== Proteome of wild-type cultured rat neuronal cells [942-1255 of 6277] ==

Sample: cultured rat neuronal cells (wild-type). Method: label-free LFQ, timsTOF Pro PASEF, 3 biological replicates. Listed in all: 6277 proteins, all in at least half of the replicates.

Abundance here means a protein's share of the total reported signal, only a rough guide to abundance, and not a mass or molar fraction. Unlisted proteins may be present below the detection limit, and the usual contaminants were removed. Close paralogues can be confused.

942. F-actin-capping protein subunit alpha-1 (Capza1) — 0.022%
943. Dynactin subunit 2 (Dctn2) — 0.022%
944. 3-beta-hydroxysteroid-Delta(8),Delta(7)-isomerase (Ebp) — 0.022%
945. NADP-retinol dehydrogenase (Rdh11) — 0.022%
946. Myeloid-associated differentiation marker (Myadm) — 0.022%
947. Probable RNA-binding protein 46 (Rbm46) — 0.022%
948. UBX domain-containing protein 4 (Ubxn4) — 0.022%
949. MICOS complex subunit (Apool) — 0.022%
950. Adenylosuccinate synthetase isozyme 2 (Adss) — 0.022%
951. LOC501282 — 0.022%
952. Eukaryotic translation initiation factor 3 subunit J (Eif3j) — 0.022%
953. V-type proton ATPase subunit C 1 (Atp6v1c1) — 0.022%
954. Tumor protein p53-inducible protein 11 (Tp53i11) — 0.022%
955. Leukotriene A-4 hydrolase (Lta4h) — 0.022%
956. Sodium-coupled neutral amino acid symporter 2 (Slc38a2) — 0.022%
957. Proteasome assembly chaperone 1 (Psmg1) — 0.022%
958. Protein DEK (Dek) — 0.022%
959. Succinyl-CoA ligase subunit beta (Sucla2) — 0.022%
960. Alpha-N-acetylgalactosaminidase (Naga) — 0.022%
961. Calcium-independent phospholipase A2-gamma (Pnpla8) — 0.022%
962. Peroxiredoxin-like 2A (Prxl2a) — 0.022%
963. tRNA N6-adenosine threonylcarbamoyltransferase (Osgep) — 0.022%
964. Succinate dehydrogenase [ubiquinone] iron-sulfur subunit, mitochondrial (Sdhb) — 0.022%
965. Septin-11 (Septin11) — 0.022%
966. Parathymosin (Ptms) — 0.022%
967. Insulin-degrading enzyme (Ide) — 0.022%
968. Synaptogyrin 3 (Syngr3) — 0.022%
969. Myosin regulatory light chain 12B (Myl12b/Myl9) — 0.022%
970. Cytosolic purine 5'-nucleotidase (Nt5c2) — 0.022%
971. CD81 antigen (Cd81) — 0.022%
972. AP-2 complex subunit sigma (Ap2s1) — 0.021%
973. MCTS family member 2 (Hm13) — 0.021%
974. AMP deaminase 3 (Ampd3) — 0.021%
975. Isoleucine--tRNA ligase, cytoplasmic (Iars1) — 0.021%
976. Cleavage and polyadenylation specificity factor subunit 5 (Nudt21) — 0.021%
977. RuvB-like 1 (Ruvbl1) — 0.021%
978. Inosine triphosphate pyrophosphatase (Itpa) — 0.021%
979. Serine/threonine-protein kinase PAK 2 (Pak2) — 0.021%
980. Ubiquitin carboxyl-terminal hydrolase (LOC100911860) — 0.021%
981. Heat shock 70 kDa protein 4L (Hspa4l) — 0.021%
982. Fructose-bisphosphate aldolase C (Aldoc) — 0.021%
983. Programmed cell death protein 6 (Pdcd6) — 0.021%
984. CUGBP Elav-like family member 3 (Celf3) — 0.021%
985. Succinate--CoA ligase [ADP/GDP-forming] subunit alpha, mitochondrial (Suclg1) — 0.021%
986. Small ribosomal subunit protein uS14 (Rps29) — 0.021%
987. Peptidyl-prolyl cis-trans isomerase (Fkbp2) — 0.021%
988. Alpha-soluble NSF attachment protein (Napa) — 0.021%
989. E3 ubiquitin/ISG15 ligase TRIM25 (Trim25) — 0.021%
990. Signal transducer and activator of transcription 3 (Stat3) — 0.021%
991. Abracl — 0.021%
992. RNA helicase (Dhx15) — 0.021%
993. Eukaryotic translation initiation factor 2A (Eif2a) — 0.021%
994. DNA-directed RNA polymerase III subunit RPC3 (Polr3c) — 0.021%
995. NBAS subunit of NRZ tethering complex (Nbas) — 0.021%
996. Sphingomyelin phosphodiesterase 2 (Smpd2) — 0.021%
997. Multifunctional protein CAD (Cad) — 0.021%
998. Cytochrome b-c1 complex subunit 7 (LOC685596) — 0.021%
999. Vacuolar protein sorting-associated protein 41 homolog (Vps41) — 0.021%
1000. Hydroxymethylglutaryl-CoA synthase, cytoplasmic (Hmgcs1) — 0.021%
1001. Neural cell adhesion molecule 1 (Ncam1) — 0.021%
1002. Threonine--tRNA ligase 1, cytoplasmic (Tars1) — 0.021%
1003. DNA damage-binding protein 1 (Ddb1) — 0.021%
1004. NADH:ubiquinone oxidoreductase subunit V3 (Ndufv3) — 0.021%
1005. Splicing factor U2AF 26 kDa subunit (U2af1l4) — 0.021%
1006. Synaptotagmin-like protein 4 (Sytl4) — 0.02%
1007. Pyridoxal phosphate homeostasis protein (Plpbp) — 0.02%
1008. Ras-related protein Ral-A (Rala) — 0.02%
1009. Slit homolog 3 protein (Slit3) — 0.02%
1010. Myosin-10 (Myh10) — 0.02%
1011. Glycine--tRNA ligase (Gars1) — 0.02%
1012. 28 kDa heat- and acid-stable phosphoprotein (Pdap1) — 0.02%
1013. Crk-like protein (Crkl) — 0.02%
1014. Prolyl endopeptidase (Prep) — 0.02%
1015. Sorting nexin-3 (Snx3) — 0.02%
1016. Septin-8 (Septin8) — 0.02%
1017. Syntaxin-1A (Stx1a) — 0.02%
1018. NAD(P) transhydrogenase, mitochondrial (Nnt) — 0.02%
1019. 1,4-alpha-glucan branching enzyme (Gbe1) — 0.02%
1020. AP-2 complex subunit alpha (Ap2a1) — 0.02%
1021. Nucleoside diphosphate kinase (Nme3) — 0.02%
1022. Beta-2-microglobulin (B2m) — 0.02%
1023. Eukaryotic translation initiation factor 3 subunit D (Eif3d) — 0.02%
1024. Importin 4 (Ipo4) — 0.02%
1025. Leukocyte surface antigen CD47 (Cd47) — 0.02%
1026. UDP-glucose:glycoprotein glucosyltransferase 1 (Uggt1) — 0.02%
1027. Tubb4a — 0.02%
1028. Galectin-3-binding protein (Lgals3bp) — 0.02%
1029. Talin 1 (Tln1) — 0.02%
1030. U1 small nuclear ribonucleoprotein A (Snrpa) — 0.02%
1031. NADH dehydrogenase [ubiquinone] iron-sulfur protein 2, mitochondrial (Ndufs2) — 0.02%
1032. Protein phosphatase 3 catalytic subunit alpha (Ppp3ca) — 0.02%
1033. Tor1b — 0.02%
1034. Trifunctional purine biosynthetic protein adenosine-3 (Gart) — 0.02%
1035. ADP-ribosylation factor-like protein 3 (Arl3) — 0.02%
1036. Adenylate kinase isoenzyme 1 (Ak1) — 0.02%
1037. Ndufb6 — 0.02%
1038. COP9 signalosome complex subunit 3 (Cops3) — 0.02%
1039. Transgelin-3 (Tagln3) — 0.02%
1040. Proteasome subunit alpha type-4 (Psma4) — 0.02%
1041. Glutamate--cysteine ligase regulatory subunit (Gclm) — 0.02%
1042. Mitochondrial import receptor subunit TOM70 (Tomm70) — 0.02%
1043. Ras-related protein Rab-14 (Rab14) — 0.019%
1044. Oxysterol-binding protein (Osbp) — 0.019%
1045. Lysosome-associated membrane glycoprotein 2 (Lamp2) — 0.019%
1046. Solute carrier family 35 member E1 (Slc35e1) — 0.019%
1047. Glioblastoma amplified sequence (Nipsnap2) — 0.019%
1048. PAT complex subunit CCDC47 (Ccdc47) — 0.019%
1049. Rho GTPase activating protein 1 (Arhgap1) — 0.019%
1050. 3'(2'),5'-bisphosphate nucleotidase 1 (Bpnt1) — 0.019%
1051. Protein phosphatase methylesterase 1 (Ppme1) — 0.019%
1052. Catenin delta 1 (Ctnnd1) — 0.019%
1053. Cytochrome b-c1 complex subunit Rieske, mitochondrial (Uqcrfs1) — 0.019%
1054. Anoctamin (Ano6) — 0.019%
1055. Cold shock domain-containing protein E1 (Csde1) — 0.019%
1056. Outer kinetochore KNL1 complex subunit ZWINT (Zwint) — 0.019%
1057. THUMP domain-containing protein 1 (Thumpd1) — 0.019%
1058. Interferon-induced GTP-binding protein Mx2 (Mx2) — 0.019%
1059. Phosphoglucomutase-1 (Pgm1) — 0.019%
1060. N(4)-(Beta-N-acetylglucosaminyl)-L-asparaginase (Aga) — 0.019%
1061. Cytoplasmic dynein 1 light intermediate chain 1 (Dync1li1) — 0.019%
1062. Proteasome subunit beta type-9 (Psmb9) — 0.019%
1063. Pyridoxal kinase (Pdxk) — 0.019%
1064. Poly [ADP-ribose] polymerase 1 (Parp1) — 0.019%
1065. Alpha-parvin (Parva) — 0.019%
1066. Actin-related protein 2/3 complex subunit 5 (Arpc5) — 0.019%
1067. Sec1 family domain-containing protein 1 (Scfd1) — 0.019%
1068. Glutathione S-transferase LANCL1 (Lancl1) — 0.019%
1069. Sorting nexin (Snx6) — 0.019%
1070. Transcription factor BTF3 (Btf3) — 0.019%
1071. Phenylalanine--tRNA ligase alpha subunit (Farsa) — 0.019%
1072. RCC1-like G exchanging factor-like protein (Rcc1l) — 0.019%
1073. Mitochondrial fission 1 protein (Fis1) — 0.019%
1074. ATP synthase F(0) complex subunit a (Mt-atp6) — 0.019%
1075. Guanine nucleotide-binding protein G(q) subunit alpha (Gnaq) — 0.019%
1076. Phosphatidylinositol 5-phosphate 4-kinase type-2 gamma (Pip4k2c) — 0.019%
1077. Lanosterol synthase (Lss) — 0.019%
1078. Medium-chain specific acyl-CoA dehydrogenase, mitochondrial (Acadm) — 0.019%
1079. Ubiquilin 2 (Ubqln2) — 0.019%
1080. Protein O-glucosyltransferase 3 (Poglut3) — 0.019%
1081. Golgi reassembly-stacking protein 2 (Gorasp2) — 0.019%
1082. Nucleobindin-2 (Nucb2) — 0.019%
1083. Tumor protein D54 (Tpd52l2) — 0.019%
1084. NADH dehydrogenase [ubiquinone] 1 alpha subcomplex subunit 10, mitochondrial (Ndufa10) — 0.019%
1085. Transmembrane emp24 domain-containing protein 9 (Tmed9) — 0.019%
1086. Cleavage and polyadenylation specificity factor subunit 7 (Cpsf7) — 0.019%
1087. Spliceosome associated factor 3, U4/U6 recycling protein (Sart3) — 0.019%
1088. RuvB-like helicase (Ruvbl2) — 0.019%
1089. Psmd4 — 0.019%
1090. COP9 signalosome complex subunit 5 (Cops5) — 0.019%
1091. Band 4.1-like protein 1 (Epb41l1) — 0.019%
1092. Dynamin-2 (Dnm2) — 0.019%
1093. Probable ATP-dependent RNA helicase DDX6 (Ddx6) — 0.019%
1094. Acetyl-CoA carboxylase 1 (Acaca) — 0.019%
1095. NADH-cytochrome b5 reductase 1 (Cyb5r1) — 0.018%
1096. Solute carrier family 7, member 14 (Slc7a14) — 0.018%
1097. Protein phosphatase 1 regulatory subunit 7 (Ppp1r7) — 0.018%
1098. HECT-type E3 ubiquitin transferase (Nedd4l) — 0.018%
1099. Tetraspanin (Tspan7) — 0.018%
1100. Stfa2l3 — 0.018%
1101. UV excision repair protein RAD23 homolog B (Rad23b) — 0.018%
1102. Ras-related protein Rab-5A (Rab5a) — 0.018%
1103. cAMP-dependent protein kinase catalytic subunit alpha (Prkaca) — 0.018%
1104. Alpha-mannosidase 2 (Man2a1) — 0.018%
1105. EH domain-containing protein 3 (Ehd3) — 0.018%
1106. F-actin-capping protein subunit alpha-2 (Capza2) — 0.018%
1107. Glutamine--tRNA ligase (Qars1) — 0.018%
1108. BRO1 domain-containing protein BROX (Brox) — 0.018%
1109. Diaphanous-related formin 2 (Diaph2) — 0.018%
1110. N-terminal amino-acid N(alpha)-acetyltransferase NatA (Naa10) — 0.018%
1111. Family with sequence similarity 98, member B (Fam98b) — 0.018%
1112. Phosphoenolpyruvate carboxykinase [GTP], mitochondrial (Pck2) — 0.018%
1113. AP-1 complex subunit beta-1 (Ap1b1) — 0.018%
1114. C-1-tetrahydrofolate synthase, cytoplasmic (Mthfd1) — 0.018%
1115. Developmentally regulated GTP binding protein 2 (Drg2) — 0.018%
1116. Endophilin-A1 (Sh3gl2) — 0.018%
1117. UTP--glucose-1-phosphate uridylyltransferase (Ugp2) — 0.018%
1118. Glia maturation factor beta (Gmfb) — 0.018%
1119. Ganglioside-induced differentiation-associated protein 1-like 1 (Gdap1l1) — 0.018%
1120. Methionine--tRNA ligase, cytoplasmic (Mars1) — 0.018%
1121. Vesicle transport through interaction with t-SNAREs homolog 1B (Vti1b) — 0.018%
1122. Malignant T-cell-amplified sequence 1 (Mcts1) — 0.018%
1123. Cytosolic Fe-S cluster assembly factor NUBP1 (Nubp1) — 0.018%
1124. Sterol-4-alpha-carboxylate 3-dehydrogenase, decarboxylating (Nsdhl) — 0.018%
1125. RCG37353, isoform CRA_b (Raly) — 0.018%
1126. Putative protein-lysine deacylase ABHD14B (Abhd14b) — 0.018%
1127. Disks large homolog 5 (Dlg5) — 0.018%
1128. Drebrin-like protein (Dbnl) — 0.018%
1129. S-formylglutathione hydrolase (Esd) — 0.018%
1130. B-cell receptor-associated protein (Bcap29) — 0.018%
1131. Phosphoglucomutase 2 (Pgm2) — 0.018%
1132. General transcription factor IIF subunit 1 (Gtf2f1) — 0.018%
1133. Anamorsin (Ciapin1) — 0.018%
1134. Polypeptide N-acetylgalactosaminyltransferase (Galnt6) — 0.018%
1135. Hepatoma-derived growth factor (Hdgf) — 0.018%
1136. Sterol carrier protein 2 (Scp2) — 0.018%
1137. IST1 homolog (Ist1) — 0.018%
1138. Glucosamine-6-phosphate isomerase (Gnpda1) — 0.018%
1139. LMBR1 domain containing 2 (Lmbrd2) — 0.018%
1140. Plastin-3 (Pls3) — 0.018%
1141. Serine/threonine-protein phosphatase 6 catalytic subunit (Ppp6c) — 0.018%
1142. Dual specificity protein phosphatase (Dusp3) — 0.018%
1143. Tripeptidyl-peptidase 2 (Tpp2) — 0.018%
1144. DnaJ homolog subfamily C member 7 (Dnajc7) — 0.018%
1145. UBX domain-containing protein 1 (Ubxn1) — 0.018%
1146. Enthoprotin (Clint1) — 0.018%
1147. Beta-hexosaminidase subunit alpha (Hexa) — 0.018%
1148. COP9 signalosome complex subunit 2 (Cops2) — 0.018%
1149. Inpp1 — 0.018%
1150. HID1 domain containing (Hid1) — 0.018%
1151. NADH dehydrogenase [ubiquinone] 1 alpha subcomplex subunit 12 (Ndufa12) — 0.018%
1152. Ndufa4 — 0.018%
1153. Thiosulfate sulfurtransferase (Tst) — 0.018%
1154. Phosphoglucomutase 2-like 1 (Pgm2l1) — 0.018%
1155. RCG33491, isoform CRA_b (Zfp207) — 0.018%
1156. cAMP-dependent protein kinase type I-alpha regulatory subunit (Prkar1a) — 0.017%
1157. Mitochondrial import receptor subunit TOM40 homolog (Tomm40) — 0.017%
1158. Phosphatidylinositol transfer protein beta isoform (Pitpnb) — 0.017%
1159. Fatty acyl-CoA reductase 1 (Far1) — 0.017%
1160. S-phase kinase-associated protein 1 (Skp1) — 0.017%
1161. Calmodulin regulated spectrin-associated protein family, member 3 (Camsap3) — 0.017%
1162. Fam49b protein (Cyrib) — 0.017%
1163. Calmodulin-3 (Calm3/Calm2/Calm1/…) — 0.017%
1164. COP9 signalosome complex subunit 6 (Cops6) — 0.017%
1165. NADH dehydrogenase [ubiquinone] iron-sulfur protein 4, mitochondrial (Ndufs4) — 0.017%
1166. Complex I assembly factor ACAD9, mitochondrial (Acad9) — 0.017%
1167. NAD-dependent protein deacylase sirtuin-5, mitochondrial (Sirt5) — 0.017%
1168. COP9 signalosome complex subunit 4 (Cops4) — 0.017%
1169. EH-domain containing 4 (Ehd4) — 0.017%
1170. Alkyldihydroxyacetonephosphate synthase, peroxisomal (Agps) — 0.017%
1171. Sepiapterin reductase (Spr) — 0.017%
1172. Diphosphoinositol polyphosphate phosphohydrolase 3-alpha (Nudt11) — 0.017%
1173. NPC intracellular cholesterol transporter 2 (Npc2) — 0.017%
1174. Cytochrome b-c1 complex subunit 8 (Uqcrq) — 0.017%
1175. Dynein light chain Tctex-type 1 (Dynlt1) — 0.017%
1176. Lon protease homolog, mitochondrial (Lonp1) — 0.017%
1177. Umps — 0.017%
1178. Mediator of RNA polymerase II transcription subunit 13 (Med13) — 0.017%
1179. Eif2s2 — 0.017%
1180. Cullin-3 (Cul3) — 0.017%
1181. Alpha-1-macroglobulin (A1m) — 0.017%
1182. C-Jun-amino-terminal kinase-interacting protein 3 (Mapk8ip3) — 0.017%
1183. Protein enabled homolog (Enah) — 0.017%
1184. Membrane-associated progesterone receptor component 1 (Pgrmc1) — 0.017%
1185. Tyrosine-protein phosphatase non-receptor type 11 (Ptpn11) — 0.017%
1186. Lambda-crystallin homolog (Cryl1) — 0.017%
1187. Tyrosine-protein phosphatase non-receptor type 9 (Ptpn9) — 0.017%
1188. protein-serine/threonine phosphatase (Ppm1b) — 0.017%
1189. Protein YIPF5 (Yipf5) — 0.017%
1190. Copine 3 (Cpne3) — 0.017%
1191. Golgi resident protein GCP60 (Acbd3) — 0.017%
1192. Erp44 — 0.017%
1193. Serine/threonine-protein phosphatase 2A 55 kDa regulatory subunit B alpha isoform (Ppp2r2a) — 0.017%
1194. Small acidic protein (C1h11orf58) — 0.017%
1195. Sorting nexin 12 (Snx12) — 0.017%
1196. DNA topoisomerase 1 (Top1) — 0.017%
1197. Coiled-coil-helix-coiled-coil-helix domain containing 3 (Chchd3) — 0.017%
1198. Coiled-coil domain containing 92 (Ccdc92) — 0.017%
1199. Cytoplasmic aconitate hydratase (Aco1) — 0.017%
1200. Actin-related protein 2/3 complex subunit 3 (Arpc3) — 0.017%
1201. Lactoylglutathione lyase (Glo1) — 0.017%
1202. Peptidyl-prolyl cis-trans isomerase FKBP4 (Fkbp4) — 0.017%
1203. Pre-mRNA-processing-splicing factor 8 (Prpf8) — 0.017%
1204. Alpha-galactosidase (Gla) — 0.017%
1205. RNA-binding protein 39 (Rbm39) — 0.017%
1206. NADH dehydrogenase [ubiquinone] iron-sulfur protein 3, mitochondrial (Ndufs3) — 0.017%
1207. Endoplasmic reticulum aminopeptidase 1 (Erap1) — 0.017%
1208. Leucine--tRNA ligase, cytoplasmic (Lars1) — 0.016%
1209. Protein CDV3 homolog (Cdv3) — 0.016%
1210. Small COPII coat GTPase SAR1B (Sar1b) — 0.016%
1211. Phosphatidylinositol 4,5-bisphosphate 3-kinase catalytic subunit alpha isoform (Pik3ca) — 0.016%
1212. Immunoglobulin superfamily member 3 (Igsf3) — 0.016%
1213. GMP synthase [glutamine-hydrolyzing] (Gmps) — 0.016%
1214. GTP-binding protein Rab-3D (Rab3d) — 0.016%
1215. Transmembrane 9 superfamily member 2 (Tm9sf2) — 0.016%
1216. Integrator complex subunit 7 (Ints7) — 0.016%
1217. RNA helicase (Ddx19a) — 0.016%
1218. Prenylcysteine oxidase 1 (Pcyox1) — 0.016%
1219. Pcyox1l protein (Pcyox1l) — 0.016%
1220. Heterogeneous nuclear ribonucleoprotein L-like (Hnrnpll) — 0.016%
1221. Xaa-Pro dipeptidase (Pepd) — 0.016%
1222. VPS26 retromer complex component B (Vps26b) — 0.016%
1223. Protein PRRC2A (Prrc2a) — 0.016%
1224. Methionine aminopeptidase 2 (Metap2) — 0.016%
1225. Cullin-1 (Cul1) — 0.016%
1226. NADH-ubiquinone oxidoreductase chain 5 (Mt-nd5) — 0.016%
1227. Major vault protein (Mvp) — 0.016%
1228. Striatin (Strn) — 0.016%
1229. NADH dehydrogenase [ubiquinone] 1 beta subcomplex subunit 10 (Ndufb10) — 0.016%
1230. Protein RCC2 (Rcc2) — 0.016%
1231. Vomeronasal type-1 receptor 102 (Vom1r102) — 0.016%
1232. Equilibrative nucleoside transporter 1 (Slc29a1) — 0.016%
1233. Putative pre-mRNA-splicing factor ATP-dependent RNA helicase DHX32 (Dhx32) — 0.016%
1234. Ephrin-B1 (Efnb1) — 0.016%
1235. GrpE protein homolog 1, mitochondrial (Grpel1) — 0.016%
1236. UBX domain-containing protein 7 (Ubxn7) — 0.016%
1237. Tubulin-specific chaperone D (Tbcd) — 0.016%
1238. Mediator of RNA polymerase II transcription subunit 15 (Med15) — 0.016%
1239. Rho guanine nucleotide exchange factor 28 (Arhgef28) — 0.016%
1240. FACT complex subunit SSRP1 (Ssrp1) — 0.016%
1241. Endophilin-B1 (Sh3glb1) — 0.016%
1242. Programmed cell death 6-interacting protein (Pdcd6ip) — 0.016%
1243. Mitochondrial import receptor subunit TOM34 (Tomm34) — 0.016%
1244. Serine-threonine kinase receptor-associated protein (Strap) — 0.016%
1245. RAD50-interacting protein 1 (Rint1) — 0.016%
1246. Syntenin-1 (Sdcbp) — 0.016%
1247. BLOC-2 complex member HPS6 (Hps6) — 0.016%
1248. Cytoskeleton-associated protein 5 (Ckap5) — 0.016%
1249. Mitochondrial import inner membrane translocase subunit TIM44 (Timm44) — 0.016%
1250. Signal peptidase complex catalytic subunit SEC11A (Sec11a) — 0.016%
1251. Transcobalamin-2 (Tcn2) — 0.016%
1252. Actin-related protein 2/3 complex subunit 5-like protein (Arpc5l) — 0.016%
1253. Radixin (Rdx) — 0.016%
1254. FACT complex subunit (Supt16h) — 0.016%
1255. ATP-dependent RNA helicase DDX39A (Ddx39a) — 0.016%